# PARN Poly(A)-specific ribonuclease PARN, Gallus gallus

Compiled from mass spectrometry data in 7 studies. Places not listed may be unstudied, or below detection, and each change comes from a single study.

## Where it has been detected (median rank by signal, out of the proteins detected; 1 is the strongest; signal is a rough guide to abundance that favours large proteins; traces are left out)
bursa of Fabricius (Gallus gallus with Reticuloendotheliosis virus) | #1300 of 5600 (1 study)
DT40 cells | #2000 of 6100 (1 study)
chondrogenic micromass culture | #2400 of 5900 (1 study)
midbrain | #2600 of 5800 (1 study)
brain | #4300 of 6300 (1 study)

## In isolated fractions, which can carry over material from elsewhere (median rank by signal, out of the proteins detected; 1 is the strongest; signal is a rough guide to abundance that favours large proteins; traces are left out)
DT40 cells, chromatin | #960 of 4200 (1 study)

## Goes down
day 15 vs day 1 of chondrogenic culture [chondrogenic micromass cultures from chicken embryonic limb bud chondroprogenitor cells]: 2.1-fold (n=3)

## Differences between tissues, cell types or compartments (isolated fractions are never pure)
migrasomes (collagen) vs cell body [Gallus gallus embryo cells]: 1.4-fold lower (n=3)
migrasomes (trypsin) vs cell body [Gallus gallus embryo cells]: 1.3-fold lower (n=2)